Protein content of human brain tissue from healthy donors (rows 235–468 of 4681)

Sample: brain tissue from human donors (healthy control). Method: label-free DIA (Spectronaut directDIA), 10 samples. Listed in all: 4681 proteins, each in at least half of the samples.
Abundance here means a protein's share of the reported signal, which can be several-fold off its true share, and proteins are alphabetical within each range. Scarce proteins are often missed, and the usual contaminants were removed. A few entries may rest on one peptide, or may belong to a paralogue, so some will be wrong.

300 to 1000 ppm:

  ACOT1
  ACTN1
  ACTN4
  ACTR1A
  AHCYL2
  AK3
  ALDH4A1
  ALDH5A1
  ALDH6A1
  ALDH7A1
  ANK2
  AP2A1
  AQP4
  ARPC5L
  ATP2A1
  ATP2A2
  ATP2B2
  ATP5PD
  ATP6V1A
  ATP6V1H
  AUH
  BDH1
  BLVRA
  BRAT1
  C1QBP
  C8orf48
  CA1
  CA2
  CACYBP
  CANX
  CAPZA1
  CCT2
  CDH15
  CFL2
  CNTNAP1
  CRYL1
  DCXR
  DDAH2
  DDX50
  DNM1
  EEF1A2
  EEF2
  EFHD2
  EIF5A
  ESD
  FBXO2
  FH
  GAS7
  GDAP1
  GET3
  GJA1
  GLOD4
  GLS
  GPD2
  GSTM2
  H2BC5/H2BC18/H2BC9/…
  HAGH
  HSPA4
  HSPH1
  IDH3A
  KBTBD11
  KCTD15
  LANCL1
  LHPP
  LIN7B
  MAG
  MAL2
  MAOA
  MAOB
  MAP1B
  ME1
  MT-CYB
  MYD88
  NAPA
  NAPB
  NAPG
  NDUFA2
  NDUFA8
  NDUFS8
  NEFH
  NPTN
  OXCT1
  OXR1
  PADI2
  PAK1
  PCSK5
  PFKM
  PFKP
  PFN2
  PGD
  PGM1
  PGM2L1
  PHB1
  PHB2
  PNPO
  PPA1
  PPP1R7
  PRXL2A
  PSAT1
  PTPA
  RAB3C
  RALGPS2
  RAP2A
  REEP5
  RNH1
  SCRN1
  SDHA
  SH3GLB2
  SHISA4
  SLC1A4
  SLC25A18
  SNCG
  SUB1
  SUCLA2
  SV2A
  SYN1
  SYNPR
  TCP1
  TMEM65
  TMOD2
  TPM1
  TUBAL3
  UBE2K
  UBE2V2
  UQCR10
  UQCRC2
  UQCRFS1
  USP14
  VCP
  VSNL1

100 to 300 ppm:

  ACADM
  ACSL6
  ACTR1B
  ACTR3B
  AGK
  ANXA7
  AP2A2
  AP2B1
  APEX1
  ARL3
  ARPC1A
  ATP6V0A1
  ATP6V0D1
  ATP6V1G2
  CAPZA2
  CNRIP1
  COX6C
  CRMP1
  DDT
  DENND3
  EIF4A2
  FAM162A
  FARSA
  FARSB
  FKBP3
  GLO1
  GMFB
  GNAQ
  GPX4
  GRHPR
  GSTM3
  GSTM5
  HACD3
  HAPLN1
  HBD
  IDH3B
  IL1RAP
  KLC2
  LANCL2
  LMNB2
  MAT2A
  ME2
  MT-ATP6
  MTCH2
  NAP1L4
  NCEH1
  NDUFA12
  NDUFA13
  NDUFA7
  NDUFA9
  NDUFS1
  NDUFS2
  NDUFS7
  NUDT3
  OPA1
  P4HB
  PAFAH1B1
  PDIA4
  PDXP
  PGRMC1
  PHYHIPL
  PIN1
  PIP4K2B
  PITHD1
  PITPNA
  PLCB1
  PRAF2
  PRXL2B
  PSMA7
  PSMB7
  PURA
  RAB5A
  RAB5C
  RAB6B
  RALA
  RB1CC1
  RPS19BP1
  RTN1
  SCCPDH
  SEMA6B
  SEPTIN8
  SEPTIN9
  SFXN3
  SGIP1
  SLC44A1
  SLC44A2
  SSBP1
  STX1A
  SV2C
  SYNJ1
  TAF15
  TMED10
  TMT1A
  TOLLIP
  TOMM70
  TPD52L1
  TRIM2
  TXNL1
  UBE2M
  UGP2
  VAMP2
  VPS26B
  YARS1
  ZNF318